srp, Box A-binding factor in Drosophila melanogaster

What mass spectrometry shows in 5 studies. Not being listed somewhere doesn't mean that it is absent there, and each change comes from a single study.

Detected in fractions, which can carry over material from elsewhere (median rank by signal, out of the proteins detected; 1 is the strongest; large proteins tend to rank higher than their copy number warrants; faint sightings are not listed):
- Kc167 cells, nucleus | no. 650 of 3600 (1 study)

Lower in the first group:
- POLγ exonuclease-deficient mtDNA mutator vs tamas wild-type control, in fat body of third instar Drosophila melanogaster larvae: 1.5× (n=4)

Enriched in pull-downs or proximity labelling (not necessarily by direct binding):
- cytosolic V5-TurboID vs lacZ without TurboID, in NeutrAvidin pull-downs of biotinylated proteins from fat body of Drosophila melanogaster larvae 6 h after wing imaginal disc ablation: quantified only in cytosolic V5-TurboID (n=3)
- cytosolic V5-TurboID vs lacZ without TurboID, in NeutrAvidin pull-downs of biotinylated proteins from fat body of non-ablated Drosophila melanogaster larvae, sampled at the 0 h time point: quantified only in cytosolic V5-TurboID (n=3)
- double-stranded ISD vs single-stranded ISD DNA, in nucleic acid affinity pull-downs from lysates of Drosophila melanogaster S2 cells: 6.3× (n=3)
- hangover-GFP anti-GFP IP vs untagged control anti-GFP IP, in nuclear extracts of Drosophila S2 cells: 2.5× (n=3)